Title: NEDD8-conjugating enzyme UBC12 (NCU03610) in Neurospora crassa

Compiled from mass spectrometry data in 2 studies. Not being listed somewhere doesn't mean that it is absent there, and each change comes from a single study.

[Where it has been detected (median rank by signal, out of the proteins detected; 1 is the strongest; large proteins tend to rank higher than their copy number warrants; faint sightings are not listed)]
- cultured cells; rank 1400 of 3600 (1 study)
- conidia; rank 2000 of 3600 (1 study)
- mycelium; rank 2200 of 3600 (1 study)